## Pseudomonas putida KT2440 culture supernatant proteins after five days on lignin-derived alkaline pretreated liquor versus M9 medium

Proteins in cell-free culture supernatants of Pseudomonas putida KT2440 were compared between five days of growth on alkaline pretreated liquor and in M9 minimal medium. The liquor is a lignin-rich stream from alkaline pretreatment of plant biomass. The supernatant holds secreted proteins, shed surface structures and outer membrane vesicles.

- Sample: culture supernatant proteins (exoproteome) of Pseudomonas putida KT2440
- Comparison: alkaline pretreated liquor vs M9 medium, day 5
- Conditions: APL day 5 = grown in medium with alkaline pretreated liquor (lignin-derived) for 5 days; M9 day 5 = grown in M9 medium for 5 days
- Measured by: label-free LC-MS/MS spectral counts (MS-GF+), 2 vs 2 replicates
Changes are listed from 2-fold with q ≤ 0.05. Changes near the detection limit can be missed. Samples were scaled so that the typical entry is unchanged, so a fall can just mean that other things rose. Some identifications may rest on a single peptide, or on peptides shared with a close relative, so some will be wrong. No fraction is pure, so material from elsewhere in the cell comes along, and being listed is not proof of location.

Of 2219 proteins compared, none was higher and 1 lower in “APL day 5” than in “M9 day 5”.

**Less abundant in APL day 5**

| gene or accession | protein name | fold change | consistent replicates |
| --- | --- | --- | --- |
| NP_745925.1 | hypothetical protein | 16-fold | 2/2 |

The uncharacterized protein NP_745925.1 differs clearly, being lower in supernatants from the liquor.